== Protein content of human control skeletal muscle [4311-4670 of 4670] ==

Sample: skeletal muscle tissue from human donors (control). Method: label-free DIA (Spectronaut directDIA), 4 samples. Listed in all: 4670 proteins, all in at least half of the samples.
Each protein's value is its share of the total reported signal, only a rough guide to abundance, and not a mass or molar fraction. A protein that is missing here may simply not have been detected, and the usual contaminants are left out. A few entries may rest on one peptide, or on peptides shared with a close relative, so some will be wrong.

gene	accession	protein	abundance (ppm)	seen_in
FREM2	Q5SZK8	FRAS1-related extracellular matrix protein 2	1.2	2/4
SZRD1	Q7Z422	SUZ RNA-binding domain-containing	1.2	2/4
PGS1	Q32NB8	CDP-diacylglycerol--glycerol-3-phosphate 3-phosphatidyltransferase, mitochondrial	1.2	3/4
SRL	Q86TD4	Sarcalumenin	1.2	4/4
SPCS1	Q9Y6A9	Signal peptidase complex subunit 1	1.2	2/4
BRI3BP	Q8WY22	BRI3-binding protein	1.2	2/4
ARHGEF11	O15085	Rho guanine nucleotide exchange factor 11	1.2	4/4
NUCB1	Q02818	Nucleobindin-1	1.2	3/4
METTL17	Q9H7H0	Ribosome assembly protein METTL17, mitochondrial	1.2	2/4
DHFR	P00374	Dihydrofolate reductase	1.2	2/4
METTL3	Q86U44	N(6)-adenosine-methyltransferase catalytic subunit METTL3	1.2	2/4
BMPER	Q8N8U9	BMP-binding endothelial regulator protein	1.2	3/4
GCH1	P30793	GTP cyclohydrolase 1	1.2	2/4
NOP2	P46087	28S rRNA (cytosine(4447)-C(5))-methyltransferase	1.2	4/4
RNASEL	Q05823	2-5A-dependent ribonuclease	1.2	4/4
PPP4R3A	Q6IN85	Serine/threonine-protein phosphatase 4 regulatory subunit 3A	1.2	4/4
ZMYND8	Q9ULU4	MYND-type zinc finger-containing chromatin reader ZMYND8	1.2	3/4
CCDC174	Q6PII3	Coiled-coil domain-containing protein 174	1.2	2/4
PIK3C3	Q8NEB9	Phosphatidylinositol 3-kinase catalytic subunit type 3	1.2	2/4
CCDC134	Q9H6E4	Coiled-coil domain-containing protein 134	1.2	2/4
INTS3	Q68E01	Integrator complex subunit 3	1.2	2/4
EXOC6B	Q9Y2D4	Exocyst complex component 6B	1.2	4/4
AAK1	Q2M2I8	AP2-associated protein kinase 1	1.2	2/4
PPP1R18	Q6NYC8	Phostensin	1.1	3/4
RARS2	Q5T160	Probable arginine--tRNA ligase, mitochondrial	1.1	4/4
ISCU	Q9H1K1	Iron-sulfur cluster assembly enzyme ISCU	1.1	2/4
ENG	P17813	Endoglin	1.1	2/4
PDGFRB	P09619	Platelet-derived growth factor receptor beta	1.1	3/4
NIFK	Q9BYG3	MKI67 FHA domain-interacting nucleolar phosphoprotein	1.1	2/4
PRKAR2B	P31323	cAMP-dependent protein kinase type II-beta regulatory subunit	1.1	3/4
OAS2	P29728	2'-5'-oligoadenylate synthase 2	1.1	2/4
LRRC28	Q86X40	Leucine-rich repeat-containing protein 28	1.1	3/4
APOBR	Q0VD83	Apolipoprotein B receptor	1.1	2/4
ANPEP	P15144	Aminopeptidase N	1.1	2/4
SUPT16H	Q9Y5B9	FACT complex subunit SPT16	1.1	2/4
SYTL2	Q9HCH5	Synaptotagmin-like protein 2	1.1	2/4
DENND4B	O75064	DENN domain-containing protein 4B	1.1	3/4
SNRPB2	P08579	U2 small nuclear ribonucleoprotein B''	1.1	2/4
NOP9	Q86U38	Nucleolar protein 9	1.1	3/4
AP1S1	P61966	AP-1 complex subunit sigma-1A	1.1	2/4
DAB2IP	Q5VWQ8	Disabled homolog 2-interacting protein	1.1	2/4
TBL1X	O60907	F-box-like/WD repeat-containing protein TBL1X	1.1	2/4
FAT2	Q9NYQ8	Protocadherin Fat 2	1.1	2/4
MCAT	Q8IVS2	Malonyl-CoA-acyl carrier protein transacylase, mitochondrial	1.1	2/4
GNL3	Q9BVP2	Guanine nucleotide-binding protein-like 3	1.1	2/4
PLCB4	Q15147	1-phosphatidylinositol 4,5-bisphosphate phosphodiesterase beta-4	1.1	2/4
MAEA	Q7L5Y9	E3 ubiquitin-protein transferase MAEA	1.1	3/4
LAMTOR4	Q0VGL1	Ragulator complex protein LAMTOR4	1.1	2/4
ADAM9	Q13443	Disintegrin and metalloproteinase domain-containing protein 9	1.1	4/4
DENND4C	Q5VZ89	DENN domain-containing protein 4C	1.1	3/4
SACS	Q9NZJ4	Sacsin	1.1	3/4
TMEM214	Q6NUQ4	Transmembrane protein 214	1.1	2/4
GRIPAP1	Q4V328	GRIP1-associated protein 1	1.1	2/4
ELMO2	Q96JJ3	Engulfment and cell motility protein 2	1.1	3/4
BBX	Q8WY36	HMG box transcription factor BBX	1.1	2/4
NOL6	Q9H6R4	Nucleolar protein 6	1.1	3/4
ZC3H12C	Q9C0D7	Probable ribonuclease ZC3H12C	1.1	3/4
TXLNA	P40222	Alpha-taxilin	1.1	3/4
PARP10	Q53GL7	Protein mono-ADP-ribosyltransferase PARP10	1.1	3/4
KIF13B	Q9NQT8	Kinesin-like protein KIF13B	1.1	2/4
PDS5A	Q29RF7	Sister chromatid cohesion protein PDS5 homolog A	1.1	4/4
DDX21	Q9NR30	Nucleolar RNA helicase 2	1.1	2/4
PES1	O00541	Pescadillo homolog	1.1	4/4
MAST2	Q6P0Q8	Microtubule-associated serine/threonine-protein kinase 2	1.1	3/4
CCDC83	Q8IWF9	Coiled-coil domain-containing protein 83	1.1	2/4
SCAMP1	O15126	Secretory carrier-associated membrane protein 1	1	2/4
MPRIP	Q6WCQ1	Myosin phosphatase Rho-interacting protein	1	2/4
GBA2	Q9HCG7	Non-lysosomal glucosylceramidase	1	2/4
CTR9	Q6PD62	RNA polymerase-associated protein CTR9 homolog	1	2/4
MROH1	Q8NDA8	Maestro heat-like repeat-containing protein family member 1	1	3/4
PTPRA	P18433	Receptor-type tyrosine-protein phosphatase alpha	1	2/4
WDR73	Q6P4I2	Integrator complex assembly factor WDR73	1	2/4
DDX46	Q7L014	Probable ATP-dependent RNA helicase DDX46	1	2/4
HEATR1	Q9H583	HEAT repeat-containing protein 1	1	4/4
GATAD2A	Q86YP4	Transcriptional repressor p66-alpha	1	2/4
CDKN2AIP	Q9NXV6	CDKN2A-interacting protein	1	4/4
SMG5	Q9UPR3	Nonsense-mediated mRNA decay factor SMG5	1	3/4
RGP1	Q92546	RAB6A-GEF complex partner protein 2	1	2/4
FNDC3A	Q9Y2H6	Fibronectin type-III domain-containing protein 3A	1	2/4
ANAPC1	Q9H1A4	Anaphase-promoting complex subunit 1	1	4/4
FBXL18	Q96ME1	F-box/LRR-repeat protein 18	1	2/4
TMEM131L	A2VDJ0	Transmembrane protein 131-like	1	2/4
DNAJC16	Q9Y2G8	DnaJ homolog subfamily C member 16	1	2/4
PPCDC	Q96CD2	Phosphopantothenoylcysteine decarboxylase	1	2/4
FTCD	O95954	Formimidoyltransferase-cyclodeaminase	1	2/4
RBM20	Q5T481	RNA-binding protein 20	1	2/4
MTREX	P42285	Exosome RNA helicase MTR4	0.99	3/4
GMFG	O60234	Glia maturation factor gamma	0.99	2/4
TSPAN14	Q8NG11	Tetraspanin-14	0.99	3/4
NOA1	Q8NC60	Nitric oxide-associated protein 1	0.98	2/4
RNF34	Q969K3	E3 ubiquitin-protein ligase RNF34	0.97	2/4
PEA15	Q15121	Astrocytic phosphoprotein PEA-15	0.97	2/4
PALD1	Q9ULE6	Paladin	0.97	2/4
CPNE2	Q96FN4	Copine-2	0.97	2/4
CDC42BPB	Q9Y5S2	Serine/threonine-protein kinase MRCK beta	0.96	2/4
SEC61G	P60059	Protein transport protein Sec61 subunit gamma	0.96	4/4
TGFBRAP1	Q8WUH2	Transforming growth factor-beta receptor-associated protein 1	0.96	2/4
GTF3C5	Q9Y5Q8	General transcription factor 3C polypeptide 5	0.96	3/4
GTPBP4	Q9BZE4	GTP-binding protein 4	0.96	2/4
PTPRC	P08575	Receptor-type tyrosine-protein phosphatase C	0.95	2/4
DHX38	Q92620	Pre-mRNA-splicing factor ATP-dependent RNA helicase PRP16	0.95	3/4
EXOSC1	Q9Y3B2	Exosome complex component CSL4	0.95	2/4
CEP170	Q5SW79	Centrosomal protein of 170 kDa	0.95	2/4
HPCAL1	P37235	Hippocalcin-like protein 1	0.95	2/4
TFR2	Q9UP52	Transferrin receptor protein 2	0.95	2/4
PDIA5	Q14554	Protein disulfide-isomerase A5	0.95	2/4
CASK	O14936	Peripheral plasma membrane protein CASK	0.95	2/4
ASCC2	Q9H1I8	Activating signal cointegrator 1 complex subunit 2	0.94	2/4
DIP2A	Q14689	Disco-interacting protein 2 homolog A	0.94	2/4
ASNS	P08243	Asparagine synthetase [glutamine-hydrolyzing]	0.94	2/4
ULK1	O75385	Serine/threonine-protein kinase ULK1	0.93	3/4
SLC25A13	Q9UJS0	Electrogenic aspartate/glutamate antiporter SLC25A13, mitochondrial	0.93	2/4
RCCD1	A6NED2	RCC1 domain-containing protein 1	0.92	3/4
SNW1	Q13573	SNW domain-containing protein 1	0.92	2/4
DDX50	Q9BQ39	ATP-dependent RNA helicase DDX50	0.92	2/4
MTX3	Q5HYI7	Metaxin-3	0.92	2/4
MYO1F	O00160	Unconventional myosin-If	0.91	2/4
POLR2E	P19388	DNA-directed RNA polymerases I, II, and III subunit RPABC1	0.91	2/4
COG3	Q96JB2	Conserved oligomeric Golgi complex subunit 3	0.91	2/4
ANKIB1	Q9P2G1	Ankyrin repeat and IBR domain-containing protein 1	0.91	3/4
DIPK2A	Q8NDZ4	Divergent protein kinase domain 2A	0.91	3/4
QRSL1	Q9H0R6	Glutamyl-tRNA(Gln) amidotransferase subunit A, mitochondrial	0.91	2/4
ATP6V0D2	Q8N8Y2	V-type proton ATPase subunit d 2	0.9	2/4
MEAK7	Q6P9B6	MTOR-associated protein MEAK7	0.9	4/4
ARHGEF1	Q92888	Rho guanine nucleotide exchange factor 1	0.9	2/4
NACC1	Q96RE7	Nucleus accumbens-associated protein 1	0.9	2/4
TRAPPC11	Q7Z392	Trafficking protein particle complex subunit 11	0.9	2/4
GRIN1	Q05586	Glutamate receptor ionotropic, NMDA 1	0.9	2/4
FIG4	Q92562	Polyphosphoinositide phosphatase	0.9	3/4
MTSS2	Q765P7	Protein MTSS 2	0.89	2/4
RNF214	Q8ND24	RING finger protein 214	0.89	2/4
AP4E1	Q9UPM8	AP-4 complex subunit epsilon-1	0.89	2/4
PPP4R1	Q8TF05	Serine/threonine-protein phosphatase 4 regulatory subunit 1	0.88	2/4
GKAP1	Q5VSY0	G kinase-anchoring protein 1	0.88	2/4
GRM3	Q14832	Metabotropic glutamate receptor 3	0.88	2/4
SBF1	O95248	Myotubularin-related protein 5	0.88	2/4
KANK3	Q6NY19	KN motif and ankyrin repeat domain-containing protein 3	0.88	2/4
TDRKH	Q9Y2W6	Tudor and KH domain-containing protein	0.87	2/4
MIA2	Q96PC5	Melanoma inhibitory activity protein 2	0.87	3/4
PRKCE	Q02156	Protein kinase C epsilon type	0.86	3/4
AP4S1	Q9Y587	AP-4 complex subunit sigma-1	0.86	2/4
FOXK1	P85037	Forkhead box protein K1	0.86	2/4
ASH2L	Q9UBL3	Set1/Ash2 histone methyltransferase complex subunit ASH2	0.85	2/4
SEC24A	O95486	Protein transport protein Sec24A	0.85	2/4
RPAP1	Q9BWH6	RNA polymerase II-associated protein 1	0.84	2/4
MMRN1	Q13201	Multimerin-1	0.84	2/4
ARSB	P15848	Arylsulfatase B	0.84	2/4
SIX4	Q9UIU6	Homeobox protein SIX4	0.84	2/4
PTPN12	Q05209	Tyrosine-protein phosphatase non-receptor type 12	0.84	2/4
PSAT1	Q9Y617	Phosphoserine aminotransferase	0.84	3/4
SPG11	Q96JI7	Spatacsin	0.84	3/4
CORO7	P57737	Coronin-7	0.84	2/4
TAF9	Q16594	Transcription initiation factor TFIID subunit 9	0.84	2/4
CTNNAL1	Q9UBT7	Alpha-catulin	0.83	2/4
CYB5R4	Q7L1T6	Cytochrome b5 reductase 4	0.83	2/4
BIRC6	Q9NR09	Dual E2 ubiquitin-conjugating enzyme/E3 ubiquitin-protein ligase BIRC6	0.83	4/4
THAP11	Q96EK4	THAP domain-containing protein 11	0.83	3/4
RALGAPB	Q86X10	Ral GTPase-activating protein subunit beta	0.82	2/4
FIP1L1	Q6UN15	Pre-mRNA 3'-end-processing factor FIP1	0.82	2/4
CLEC14A	Q86T13	C-type lectin domain family 14 member A	0.81	2/4
SNX24	Q9Y343	Sorting nexin-24	0.81	3/4
EFNB1	P98172	Ephrin-B1	0.81	2/4
PUS1	Q9Y606	Pseudouridylate synthase 1 homolog	0.81	2/4
CAD	P27708	Multifunctional protein CAD	0.8	2/4
FADD	Q13158	FAS-associated death domain protein	0.8	2/4
TBC1D22A	Q8WUA7	TBC1 domain family member 22A	0.8	2/4
PTTG1IP	P53801	Pituitary tumor-transforming gene 1 protein-interacting protein	0.8	2/4
MIF4GD	A9UHW6	MIF4G domain-containing protein	0.8	2/4
PLEKHA1	Q9HB21	Pleckstrin homology domain-containing family A member 1	0.8	2/4
TMEM192	Q8IY95	Transmembrane protein 192	0.79	2/4
TEFM	Q96QE5	Transcription elongation factor, mitochondrial	0.79	2/4
AARS2	Q5JTZ9	Alanine--tRNA ligase, mitochondrial	0.79	2/4
SLC27A3	Q5K4L6	Long-chain fatty acid transport protein 3	0.79	2/4
ARHGEF12	Q9NZN5	Rho guanine nucleotide exchange factor 12	0.78	2/4
CRMP1	Q14194	Dihydropyrimidinase-related protein 1	0.78	2/4
PLCG2	P16885	1-phosphatidylinositol 4,5-bisphosphate phosphodiesterase gamma-2	0.78	3/4
CRTAC1	Q9NQ79	Cartilage acidic protein 1	0.78	3/4
RAB27B	O00194	Ras-related protein Rab-27B	0.78	2/4
KBTBD11	O94819	Kelch repeat and BTB domain-containing protein 11	0.77	2/4
PPP1R14B	Q96C90	Protein phosphatase 1 regulatory subunit 14B	0.77	3/4
NNMT	P40261	Nicotinamide N-methyltransferase	0.77	4/4
XPO5	Q9HAV4	Exportin-5	0.76	2/4
CLTB	P09497	Clathrin light chain B	0.76	2/4
NSMAF	Q92636	Protein FAN	0.76	3/4
GPATCH8	Q9UKJ3	G patch domain-containing protein 8	0.75	2/4
KATNAL1	Q9BW62	Katanin p60 ATPase-containing subunit A-like 1	0.75	2/4
TXNDC16	Q9P2K2	Thioredoxin domain-containing protein 16	0.75	2/4
MAP2	P11137	Microtubule-associated protein 2	0.75	2/4
ADCK5	Q3MIX3	Uncharacterized aarF domain-containing protein kinase 5	0.74	2/4
POMGNT1	Q8WZA1	Protein O-linked-mannose beta-1,2-N-acetylglucosaminyltransferase 1	0.74	2/4
SLC16A7	O60669	Monocarboxylate transporter 2	0.73	2/4
SMG1	Q96Q15	Serine/threonine-protein kinase SMG1	0.73	2/4
ABI1	Q8IZP0	Abl interactor 1	0.72	4/4
C19orf47	Q8N9M1	Uncharacterized protein C19orf47	0.71	2/4
PPIG	Q13427	Peptidyl-prolyl cis-trans isomerase G	0.71	2/4
MPG	P29372	DNA-3-methyladenine glycosylase	0.7	2/4
PSME3	P61289	Proteasome activator complex subunit 3	0.7	2/4
DDX20	Q9UHI6	Probable ATP-dependent RNA helicase DDX20	0.69	2/4
RMDN3	Q96TC7	Regulator of microtubule dynamics protein 3	0.69	2/4
SF3A2	Q15428	Splicing factor 3A subunit 2	0.69	2/4
TTC39B	Q5VTQ0	Tetratricopeptide repeat protein 39B	0.69	3/4
DHX16	O60231	Pre-mRNA-splicing factor ATP-dependent RNA helicase DHX16	0.68	2/4
DUSP12	Q9UNI6	Dual specificity protein phosphatase 12	0.67	2/4
ASCC3	Q8N3C0	Activating signal cointegrator 1 complex subunit 3	0.67	4/4
STC2	O76061	Stanniocalcin-2	0.67	2/4
PABPC3	Q9H361	Polyadenylate-binding protein 3	0.67	2/4
GSDME	O60443	Gasdermin-E	0.66	3/4
CYBB	P04839	NADPH oxidase 2	0.66	2/4
SETMAR	Q53H47	Histone-lysine N-methyltransferase SETMAR	0.66	2/4
CNTN1	Q12860	Contactin-1	0.66	2/4
DNAH17	Q9UFH2	Dynein axonemal heavy chain 17	0.66	2/4
CHD3	Q12873	Chromodomain-helicase-DNA-binding protein 3	0.66	2/4
NEO1	Q92859	Neogenin	0.66	2/4
RIT1	Q92963	GTP-binding protein Rit1	0.66	2/4
ARMC6	Q6NXE6	Armadillo repeat-containing protein 6	0.65	2/4
BTN2A1	Q7KYR7	Butyrophilin subfamily 2 member A1	0.65	2/4
CCNY	Q8ND76	Cyclin-Y	0.65	2/4
HLTF	Q14527	Helicase-like transcription factor	0.65	2/4
THUMPD3	Q9BV44	tRNA (guanine(6)-N(2))-methyltransferase THUMP3	0.64	2/4
PDE2A	O00408	cGMP-dependent 3',5'-cyclic phosphodiesterase	0.64	2/4
SIK3	Q9Y2K2	Serine/threonine-protein kinase SIK3	0.64	2/4
CPSF4	O95639	Cleavage and polyadenylation specificity factor subunit 4	0.64	2/4
VRK3	Q8IV63	Serine/threonine-protein kinase VRK3	0.64	2/4
HLA-F	P30511	HLA class I histocompatibility antigen, alpha chain F	0.64	2/4
FRY	Q5TBA9	Protein furry homolog	0.63	2/4
USP38	Q8NB14	Ubiquitin carboxyl-terminal hydrolase 38	0.63	2/4
GOLGA5	Q8TBA6	Golgin subfamily A member 5	0.63	2/4
KCTD9	Q7L273	BTB/POZ domain-containing protein KCTD9	0.63	2/4
AKAP13	Q12802	A-kinase anchor protein 13	0.62	2/4
FIBP	O43427	Acidic fibroblast growth factor intracellular-binding protein	0.62	2/4
FNBP1L	Q5T0N5	Formin-binding protein 1-like	0.62	2/4
NUCKS1	Q9H1E3	Nuclear ubiquitous casein and cyclin-dependent kinase substrate 1	0.61	2/4
WDR12	Q9GZL7	Ribosome biogenesis protein WDR12	0.61	2/4
AFG2A	Q8NB90	ATPase family gene 2 protein homolog A	0.61	2/4
LTBP2	Q14767	Latent-transforming growth factor beta-binding protein 2	0.61	2/4
CHD2	O14647	Chromodomain-helicase-DNA-binding protein 2	0.6	2/4
MYO16	Q9Y6X6	Unconventional myosin-XVI	0.6	2/4
GXYLT1	Q4G148	Glucoside xylosyltransferase 1	0.6	3/4
LRWD1	Q9UFC0	Leucine-rich repeat and WD repeat-containing protein 1	0.6	3/4
PCOLCE2	Q9UKZ9	Procollagen C-endopeptidase enhancer 2	0.59	2/4
EXD2	Q9NVH0	Exonuclease 3'-5' domain-containing protein 2	0.59	2/4
SPARCL1	Q14515	SPARC-like protein 1	0.59	2/4
RFK	Q969G6	Riboflavin kinase	0.59	2/4
KLHL8	Q9P2G9	Kelch-like protein 8	0.59	2/4
SOS1	Q07889	Son of sevenless homolog 1	0.59	2/4
COBLL1	Q53SF7	Cordon-bleu protein-like 1	0.58	2/4
LONP2	Q86WA8	Lon protease homolog 2, peroxisomal	0.58	3/4
NELFB	Q8WX92	Negative elongation factor B	0.57	2/4
DTX3L	Q8TDB6	E3 ubiquitin-protein ligase DTX3L	0.57	2/4
ADCY2	Q08462	Adenylate cyclase type 2	0.57	2/4
TOP3B	O95985	DNA topoisomerase 3-beta-1	0.57	2/4
ARFRP1	Q13795	ADP-ribosylation factor-related protein 1	0.57	3/4
SAMD4B	Q5PRF9	Protein Smaug homolog 2	0.56	2/4
PROZ	P22891	Vitamin K-dependent protein Z	0.56	2/4
WDR3	Q9UNX4	WD repeat-containing protein 3	0.56	4/4
TSPAN7	P41732	Tetraspanin-7	0.55	2/4
GOLGA6C/GOLGA6B/GOLGA6D/…	A6NDK9	Golgin subfamily A member 6C	0.55	2/4
DHX57	Q6P158	Putative ATP-dependent RNA helicase DHX57	0.55	2/4
IRGQ	Q8WZA9	Immunity-related GTPase family Q protein	0.54	3/4
MED13L	Q71F56	Mediator of RNA polymerase II transcription subunit 13-like	0.54	2/4
MORC3	Q14149	MORC family CW-type zinc finger protein 3	0.53	2/4
ORC2	Q13416	Origin recognition complex subunit 2	0.53	2/4
ZSWIM8	A7E2V4	Zinc finger SWIM domain-containing protein 8	0.53	2/4
ANTXR2	P58335	Anthrax toxin receptor 2	0.53	2/4
ENPP1	P22413	Ectonucleotide pyrophosphatase/phosphodiesterase family member 1	0.53	2/4
PLA2G12A	Q9BZM1	Group XIIA secretory phospholipase A2	0.52	2/4
MTHFD2L	Q9H903	Bifunctional methylenetetrahydrofolate dehydrogenase/cyclohydrolase 2, mitochondrial	0.52	2/4
TRIP11	Q15643	Thyroid receptor-interacting protein 11	0.52	2/4
ARHGEF17	Q96PE2	Rho guanine nucleotide exchange factor 17	0.51	2/4
ARNT	P27540	Aryl hydrocarbon receptor nuclear translocator	0.51	2/4
IWS1	Q96ST2	Protein IWS1 homolog	0.51	2/4
SNX8	Q9Y5X2	Sorting nexin-8	0.51	2/4
BCAS3	Q9H6U6	BCAS3 microtubule associated cell migration factor	0.51	2/4
LRRC58	Q96CX6	Leucine-rich repeat-containing protein 58	0.5	2/4
CD109	Q6YHK3	CD109 antigen	0.5	2/4
WDTC1	Q8N5D0	WD and tetratricopeptide repeats protein 1	0.5	2/4
HOOK1	Q9UJC3	Protein Hook homolog 1	0.49	2/4
CENPF	P49454	Centromere protein F	0.49	3/4
STX16	O14662	Syntaxin-16	0.49	2/4
RTF2	Q9BY42	Replication termination factor 2	0.49	2/4
EP300	Q09472	Histone acetyltransferase p300	0.49	2/4
LYAR	Q9NX58	Cell growth-regulating nucleolar protein	0.48	2/4
MEPCE	Q7L2J0	7SK snRNA methylphosphate capping enzyme	0.47	2/4
NOC3L	Q8WTT2	Nucleolar complex protein 3 homolog	0.46	2/4
KDELR2	P33947	ER lumen protein-retaining receptor 2	0.46	2/4
SLC25A26	Q70HW3	Mitochondrial S-adenosylmethionine carrier protein	0.45	2/4
SYMPK	Q92797	Symplekin	0.45	2/4
TBL3	Q12788	Transducin beta-like protein 3	0.45	2/4
MOB3A	Q96BX8	MOB kinase activator 3A	0.44	2/4
HMMR	O75330	Hyaluronan mediated motility receptor	0.44	2/4
INTS8	Q75QN2	Integrator complex subunit 8	0.44	2/4
SMARCC2	Q8TAQ2	SWI/SNF complex subunit SMARCC2	0.44	2/4
LRP1B	Q9NZR2	Low-density lipoprotein receptor-related protein 1B	0.44	2/4
SPIRE1	Q08AE8	Protein spire homolog 1	0.44	2/4
POLRMT	O00411	DNA-directed RNA polymerase, mitochondrial	0.43	2/4
EDC3	Q96F86	Enhancer of mRNA-decapping protein 3	0.43	2/4
NDEL1	Q9GZM8	Nuclear distribution protein nudE-like 1	0.43	2/4
CHUK	O15111	Inhibitor of nuclear factor kappa-B kinase subunit alpha	0.42	2/4
HTD2	P86397	Hydroxyacyl-thioester dehydratase type 2, mitochondrial	0.42	2/4
WIPF3	A6NGB9	WAS/WASL-interacting protein family member 3	0.41	2/4
USP35	Q9P2H5	Ubiquitin carboxyl-terminal hydrolase 35	0.41	2/4
ELOVL1	Q9BW60	Very long chain fatty acid elongase 1	0.41	2/4
NELFE	P18615	Negative elongation factor E	0.4	2/4
PBLD	P30039	Phenazine biosynthesis-like domain-containing protein	0.4	3/4
HTRA1	Q92743	Serine protease HTRA1	0.4	2/4
AKAP8	O43823	A-kinase anchor protein 8	0.39	2/4
SLC37A1	P57057	Glucose-6-phosphate exchanger SLC37A1	0.39	2/4
STRN4	Q9NRL3	Striatin-4	0.39	2/4
SSH1	Q8WYL5	Protein phosphatase Slingshot homolog 1	0.37	2/4
DNMT3A	Q9Y6K1	DNA (cytosine-5)-methyltransferase 3A	0.37	2/4
SERPINE2	P07093	Glia-derived nexin	0.37	2/4
ANKRD9	Q96BM1	Ankyrin repeat domain-containing protein 9	0.36	2/4
AP5Z1	O43299	AP-5 complex subunit zeta-1	0.35	2/4
KCNT1	Q5JUK3	Potassium channel subfamily T member 1	0.35	2/4
VPS52	Q8N1B4	Vacuolar protein sorting-associated protein 52 homolog	0.34	2/4
ZNFX1	Q9P2E3	NFX1-type zinc finger-containing protein 1	0.33	2/4
DICER1	Q9UPY3	Endoribonuclease Dicer	0.33	2/4
SNX14	Q9Y5W7	Sorting nexin-14	0.33	2/4
LRRC41	Q15345	Leucine-rich repeat-containing protein 41	0.33	2/4
TELO2	Q9Y4R8	Telomere length regulation protein TEL2 homolog	0.33	2/4
RBM12B	Q8IXT5	RNA-binding protein 12B	0.32	2/4
TRAPPC9	Q96Q05	Trafficking protein particle complex subunit 9	0.32	2/4
CCM2	Q9BSQ5	Cerebral cavernous malformations 2 protein	0.32	2/4
PHF3	Q92576	PHD finger protein 3	0.32	2/4
MALSU1	Q96EH3	Mitochondrial assembly of ribosomal large subunit protein 1	0.32	2/4
MICU3	Q86XE3	Calcium uptake protein 3, mitochondrial	0.31	2/4
P3H1	Q32P28	Prolyl 3-hydroxylase 1	0.3	2/4
APAF1	O14727	Apoptotic protease-activating factor 1	0.3	2/4
PLXNA2	O75051	Plexin-A2	0.3	2/4
MED1	Q15648	Mediator of RNA polymerase II transcription subunit 1	0.3	2/4
FASTKD5	Q7L8L6	FAST kinase domain-containing protein 5, mitochondrial	0.3	2/4
SRPK1	Q96SB4	SRSF protein kinase 1	0.3	2/4
WDR36	Q8NI36	WD repeat-containing protein 36	0.29	2/4
RTL8C	A6ZKI3	Retrotransposon Gag-like protein 8C	0.29	2/4
WASH6P	Q9NQA3	WAS protein family homolog 6	0.28	2/4
COIL	P38432	Coilin	0.28	2/4
IGF2BP2	Q9Y6M1	Insulin-like growth factor 2 mRNA-binding protein 2	0.28	2/4
HEXIM2	Q96MH2	Protein HEXIM2	0.26	2/4
INTS14	Q96SY0	Integrator complex subunit 14	0.25	2/4
FMNL3	Q8IVF7	Formin-like protein 3	0.24	2/4
THAP4	Q8WY91	Peroxynitrite isomerase THAP4	0.24	2/4
DCTD	P32321	Deoxycytidylate deaminase	0.23	2/4
TRIM63	Q969Q1	E3 ubiquitin-protein ligase TRIM63	0.23	2/4
H3-3A	P84243	Histone H3.3	0.23	2/4
UBE2G2	P60604	Ubiquitin-conjugating enzyme E2 G2	0.21	2/4
MFSD3	Q96ES6	Major facilitator superfamily domain-containing protein 3	0.21	2/4
MAGED1	Q9Y5V3	Melanoma-associated antigen D1	0.2	2/4
ACOX3	O15254	Peroxisomal acyl-coenzyme A oxidase 3	0.2	2/4
ADCY9	O60503	Adenylate cyclase type 9	0.2	2/4
SOWAHA	Q2M3V2	Ankyrin repeat domain-containing protein SOWAHA	0.19	2/4
ALDH18A1	P54886	Delta-1-pyrroline-5-carboxylate synthase	0.18	2/4
PDCD11	Q14690	Protein RRP5 homolog	0.18	2/4
TRAPPC13	A5PLN9	Trafficking protein particle complex subunit 13	0.18	2/4
SLC25A15	Q9Y619	Mitochondrial ornithine transporter 1	0.17	2/4
LIG3	P49916	DNA ligase 3	0.17	2/4
SMG9	Q9H0W8	Nonsense-mediated mRNA decay factor SMG9	0.14	2/4
CUX1	P39880	Homeobox protein cut-like 1	0.14	2/4
PLA2G6	O60733	85/88 kDa calcium-independent phospholipase A2	0.13	2/4
MRPL53	Q96EL3	Large ribosomal subunit protein mL53	0.11	2/4
TAF7	Q15545	Transcription initiation factor TFIID subunit 7	0.0058	2/4